Title: Kdm2a F-box and leucine-rich repeat protein 11 (Predicted), Rattus norvegicus

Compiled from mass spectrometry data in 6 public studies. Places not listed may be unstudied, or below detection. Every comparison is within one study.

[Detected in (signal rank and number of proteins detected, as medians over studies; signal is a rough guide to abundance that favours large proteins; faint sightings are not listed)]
* heart primordium  rank 1900 of 7200 (1 study)
* NR8383 cells  rank 2000 of 6000 (1 study)
* primitive heart tube  rank 2400 of 7100 (1 study)
* astrocytes  rank 1900 of 3700 (1 study)
* INS-1E cells  rank 3900 of 10000 (1 study)
* heart  rank 3500 of 6700 (1 study)

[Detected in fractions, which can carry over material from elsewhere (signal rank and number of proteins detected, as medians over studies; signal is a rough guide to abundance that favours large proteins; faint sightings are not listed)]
* INS-1E cells, nucleus  rank 1100 of 9300 (1 study)
* INS-1E cells, membranes  rank 1800 of 9300 (1 study)

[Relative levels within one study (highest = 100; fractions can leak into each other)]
* fractions of INS-1E cells: nucleus 100, membranes 37, whole 13, cytoplasm 3

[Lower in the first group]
* thapsigargin 200 nM (16 h) vs untreated [rat INS-1E insulinoma cells]: 1.3× (n=2)
* thapsigargin 200 nM (24 h) vs untreated [rat INS-1E insulinoma cells]: 1.4× (n=2)

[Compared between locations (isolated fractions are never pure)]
* cytoplasm vs total lysate [Rattus norvegicus INS-1E cells]: 5.4× lower (n=3)
* membrane fraction vs total lysate [Rattus norvegicus INS-1E cells]: 2.3× higher (n=3)
* nucleus vs total lysate [Rattus norvegicus INS-1E cells]: 7.5× higher (n=3)